Phc2 – Polyhomeotic-like protein 2, Mus musculus

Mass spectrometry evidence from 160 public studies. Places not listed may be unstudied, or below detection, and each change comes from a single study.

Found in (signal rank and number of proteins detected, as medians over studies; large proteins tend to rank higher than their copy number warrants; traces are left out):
quadriceps muscle  no. 920 of 4000 (1 study)
lung adenocarcinoma cells  no. 1300 of 5500 (1 study)
neocortex  no. 1600 of 5100 (1 study)
mammary tumor cells  no. 1300 of 2700 (1 study)
BMA3.1A7 cells  no. 2000 of 5500 (1 study)
KP-1 cells  no. 1700 of 3600 (1 study)
C2C12 cells  no. 2400 of 7200 (1 study)
embryo head  no. 2400 of 7400 (1 study)
neural retina  no. 2300 of 6200 (2 studies, 2100 to 2400)
activated CD4+ T cells  no. 2100 of 4800 (1 study)
late 1-cell embryo  no. 2200 of 5200 (2 studies, 2100 to 2300)
J774A.1 cells  no. 2400 of 5900 (1 study)
lung tumor  no. 2100 of 4400 (1 study)
embryonic cerebral cortex  no. 2400 of 6200 (2 studies, 1800 to 3100)
Neuro-2a cells  no. 2700 of 7200 (2 studies, 2500 to 2900)
ML-1 cells  no. 2700 of 7000 (1 study)
neural stem cells  no. 2100 of 4000 (3 studies)
head  no. 2500 of 5800 (1 study)
hepatoma cells  no. 3100 of 8600 (1 study)
MII oocytes  no. 2400 of 5200 (2 studies, 2400 to 2500)
glomerular endothelial cells  no. 2100 of 4000 (1 study)
retina  no. 2300 of 4500 (9 studies, middle half 2100 to 2900)
MIN6 cells  no. 3100 of 8300 (1 study)
Th2 cells  no. 3000 of 7200 (1 study)
muscle stem cells  no. 2900 of 6900 (1 study)
NIH-3T3 cells  no. 2900 of 6800 (3 studies, 2700 to 4200)
KPK cells  no. 2200 of 3700 (1 study)
ovary  no. 3200 of 7900 (1 study)
naive CD4+ T cells  no. 2300 of 3800 (1 study)
LLC cells  no. 2700 of 5500 (1 study)
RAW264.7 cells  no. 2900 of 6200 (1 study)
B16-F10 cells  no. 3300 of 7400 (1 study)
pancreatic epithelial cells  no. 2800 of 5400 (1 study)
pre-B cells  no. 2100 of 3100 (1 study)
mesangial cells  no. 2300 of 3500 (1 study)
cerebellum  no. 3100 of 6300 (6 studies, 1600 to 3400)
activated B cells  no. 3500 of 7800 (2 studies, 3400 to 3500)
B cells  no. 3300 of 6800 (2 studies, 2900 to 3600)
somites  no. 3400 of 7500 (1 study)
MutuDC cells  no. 3200 of 6400 (1 study)
pancreatic cancer cells  no. 3400 of 7100 (1 study)
immortalized bone marrow-derived macrophages  no. 3000 of 5700 (2 studies, 2700 to 3400)
glomerulus  no. 3500 of 7400 (2 studies, 3200 to 3800)
immortalized macrophages  no. 2900 of 4900 (1 study)
spleen B cells  no. 3100 of 5900 (2 studies, 3000 to 3300)
anterior presomitic mesoderm  no. 3600 of 7500 (1 study)
late 2-cell embryo  no. 3000 of 5200 (2 studies, 2700 to 3300)
cortical neurons  no. 3200 of 6000 (5 studies, 2100 to 5500)
stomach  no. 3700 of 7700 (2 studies, 3400 to 4000)
spinal cord stem cell cultures  no. 3000 of 4900 (1 study)
glomeruli  no. 4200 of 9700 (1 study)
E0771 cells  no. 3300 of 6000 (1 study)
marginal zone B cells  no. 3000 of 4900 (1 study)
splenic marginal zone B cells  no. 3000 of 4900 (1 study)
Hoxb8-derived macrophages  no. 2800 of 4300 (1 study)
kidney  no. 3600 of 7000 (2 studies, 3500 to 3800)
spinal cord neural stem cells  no. 3200 of 5400 (1 study)
tenocytes  no. 3400 of 6200 (1 study)
kidney medullary cells  no. 2800 of 4200 (1 study)
brain  no. 4100 of 8600 (4 studies, 3700 to 5900)
primary myoblasts  no. 3400 of 6000 (1 study)
lung  no. 3800 of 7400 (8 studies, middle half 3500 to 4300)
forebrain  no. 3900 of 7600 (1 study)
T cells  no. 3800 of 7400 (1 study)
podocytes  no. 3900 of 7400 (1 study)
colon epithelial cells  no. 3100 of 4700 (1 study)
fibroblasts  no. 4000 of 7900 (1 study)
mIMCD-3 cells  no. 3200 of 5100 (2 studies, 3100 to 3300)
cardiac outflow tract  no. 3600 of 6200 (1 study)
splenic red pulp macrophages  no. 3700 of 6400 (1 study)
thymus  no. 4100 of 7900 (2 studies, 3800 to 4400)
posterior presomitic mesoderm  no. 4000 of 7400 (1 study)
liver  no. 3700 of 6500 (5 studies, 2500 to 6100)
retinal progenitor cells  no. 3200 of 4700 (1 study)
Ba/F3 cells  no. 3500 of 5700 (1 study)
Hepa 1-6 cells  no. 3600 of 6100 (2 studies, 2600 to 4700)
microglia  no. 3900 of 6700 (4 studies, 2800 to 5800)
large intestine  no. 4000 of 7300 (1 study)
CD8+ T cells  no. 4000 of 7100 (8 studies, middle half 3600 to 4300)
CD4+ T cells  no. 4100 of 7200 (4 studies, 3300 to 4500)
embryo  no. 3700 of 5700 (1 study)
kidney glomerulus  no. 4500 of 8800 (1 study)
iKras PDAC cells  no. 3500 of 5100 (1 study)
IMG microglial cells  no. 4400 of 8100 (1 study)
Th17 cells  no. 3800 of 6000 (1 study)
embryonic fibroblasts  no. 4100 of 6900 (11 studies, middle half 3700 to 4300)
liver sinusoidal endothelial cells  no. 4000 of 6500 (1 study)
small cell lung cancer cells  no. 3800 of 5700 (1 study)
subcutaneous white adipose tissue  no. 3900 of 6100 (1 study)
bone marrow-derived macrophages  no. 4000 of 6200 (4 studies, 3300 to 4300)
spermatogonia  no. 4400 of 7300 (1 study)
colon  no. 5000 of 9400 (2 studies, 4200 to 5900)
peritoneal macrophages  no. 4400 of 6800 (1 study)
mast cells  no. 4400 of 6600 (1 study)
gonadal adipose tissue  no. 4400 of 6400 (1 study)
cerebral cortex  no. 4500 of 6700 (2 studies, 4200 to 4900)
bone marrow inflammatory monocytes  no. 4500 of 6700 (1 study)
pancreatic islets  no. 5100 of 8500 (2 studies, 4400 to 5800)
spermatocytes  no. 4700 of 7000 (1 study)
spleen  no. 5300 of 8200 (6 studies, 3300 to 5600)
testis  no. 5700 of 9600 (2 studies, 4300 to 7100)
striatum  no. 5700 of 8800 (1 study)
primary neurons  no. 6100 of 9200 (1 study)

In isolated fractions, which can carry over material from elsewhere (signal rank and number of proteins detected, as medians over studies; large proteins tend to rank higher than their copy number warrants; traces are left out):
C2C12 cells, nucleus  no. 680 of 5800 (1 study)
brain, pericentric heterochromatin  no. 830 of 2800 (1 study)
brain microvessels, microvascular fragments  no. 1700 of 9100 (1 study)

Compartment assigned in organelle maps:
nucleus, including nuclear pore complex  cortical neurons
nuclear pore complex/nuclear  primary neurons

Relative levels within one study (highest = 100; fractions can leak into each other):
late 1-cell embryo 100, MII oocytes 90, late 2-cell embryo 46, 4-cell embryo 41, down to blastocyst 7
microglia 100, cultured microglia 25, BV-2 cells 21
cerebellum 100, hippocampus 23, cerebral cortex 21
fractions of neural stem cells: nucleus 100, whole 41, cytosol 21
cerebellum 100, olfactory bulb 66, septum 33, striatum 30, down to frontal cortex 27

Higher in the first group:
activated vs naive [primary B cells from mouse lymph nodes]: 2.5× (n=3)
LPS and IL-4 (24 h) vs naive [CD19+ B cells sorted from lymph nodes of adult C57BL/6 mice]: 1.7× (n=3)
anti-IgM (40 h) vs naive [B cells purified from lymph nodes of adult C57BL/6 mice]: 2.3× (n=3)
anti-IgM + anti-CD40 (40 h) vs naive [B cells purified from lymph nodes of adult C57BL/6 mice]: 1.8× (n=3)
anti-IgM + anti-CD40 + IL-4 (40 h) vs naive [B cells purified from lymph nodes of adult C57BL/6 mice]: 1.7× (n=3)
anti-IgM + IL-4 (40 h) vs naive [B cells purified from lymph nodes of adult C57BL/6 mice]: 1.7× (n=3)
Acly shRNA knockdown vs control [mouse C3H10T1/2 cells]: 1.6× (n=3)
wild-type C. rodentium-attached cells (6 dpi) vs uninfected [EpCAM+ colonic epithelial cells sorted from distal colon of C57BL/6 mice]: 1.3× (n=3)
CRM12 C. rodentium-attached cells (6 dpi) vs uninfected [EpCAM+ colonic epithelial cells sorted from distal colon of C57BL/6 mice]: 1.3× (n=3)
120 h vs 0 h [mouse embryonic stem cell-derived gastruloids]: quantified only in 120 h (n=3)
96 h vs 0 h [mouse embryonic stem cell-derived gastruloids]: quantified only in 96 h (n=3)
CCl4 vs olive oil control [liver of male C57BL/6 mice]: 1.4× (n=3)
siRNA knockdown vs negative control siRNA [cultured NG2-positive pericytes from mouse skin]: 2× (n=3)

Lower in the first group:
Eif4a1 knockout vs wild type [splenic B cells from Cd23-cre mice activated for 24 h on CD40L-expressing feeder cells with IL-4]: 1.5× (n=3)
TLR9 ligand added vs none, in wild-type B cells stimulated with anti-IgM and anti-CD40 [splenic CD23+ B cells from mice, purified and stimulated in vitro]: 1.7× (n=4)
TLR9 ligand added vs none, in Rock1 knockout B cells stimulated with anti-IgM and anti-CD40 [splenic CD23+ B cells from mice, purified and stimulated in vitro]: 1.7× (n=4)
day 3 vs day 0 of reprogramming, CYLD-deficient [mouse embryonic fibroblasts and early iPSC colonies during reprogramming with Yamanaka factors]: 1.9× (n=3)
Clpp knockout vs control, both with non-targeting siRNA [immortalized mouse embryonic fibroblasts]: quantified only in control (n=3)
LPS (6 h) vs untreated, in MARCKS knockout cells [immortalized mouse macrophages with CRISPR MARCKS knockout]: 1.7× (n=3)
LPS (24 h) vs untreated, in MARCKS knockout cells [immortalized mouse macrophages with CRISPR MARCKS knockout]: 1.6× (n=3)
4 weeks vs 1 week of age [kidney of C57BL/6J mice]: 2× (n=10)
late 2-cell embryo vs late 1-cell embryo [mouse oocytes and preimplantation embryos]: 2.1× (n=3)
ERK inhibitor (24 h) vs DMSO [primary myoblasts isolated from mouse gastrocnemius muscle and expanded in culture]: quantified only in DMSO control (n=3)
IL-4 (48 h) vs untreated [mouse RAW264.7 macrophage cell line]: 3.6× (n=3, technical repeats)
zygotene vs leptotene spermatocytes [sorted male germ cells from mouse testis]: 2.7× (n=3)

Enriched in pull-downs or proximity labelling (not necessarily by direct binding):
Biotin-pd7SK pull-down vs scrambled Biotin-scr control [streptavidin pull-downs with biotinylated RNA oligonucleotides from lysate of mouse NSC-34 cells]: 6.1× (n=3)

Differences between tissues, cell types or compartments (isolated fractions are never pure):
cerebellum vs frontal cortex [Mus musculus]: 3.7× higher (n=8)
kidney vs liver, ZT4 [Mus musculus nuclear extract]: 1.6× higher (n=3)
lung vs liver, ZT10 [Mus musculus nuclear extract]: 3.1× higher (n=3)
nucleus vs whole cell input [mouse neural stem cells]: 2.5× higher (n=4)
nucleus vs cytosol [mouse neural stem cells]: 4.8× higher (n=4)
outer nuclear layer vs photoreceptor segments, in control mice [Mus musculus]: 8.9× higher (n=6)